**TGFBI – Transforming growth factor-beta-induced protein ig-h3 in Felis catus**

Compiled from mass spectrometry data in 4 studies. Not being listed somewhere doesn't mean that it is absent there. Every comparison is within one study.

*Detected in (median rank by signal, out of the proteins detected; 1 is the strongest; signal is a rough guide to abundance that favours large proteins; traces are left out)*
• blood serum [#180 of 1600 (1 study)]
• renal medulla [#770 of 2400 (1 study)]
• connective tissue [#690 of 1800 (1 study)]
• renal cortex [#880 of 2600 (1 study)]
• oocytes [#2000 of 3200 (1 study)]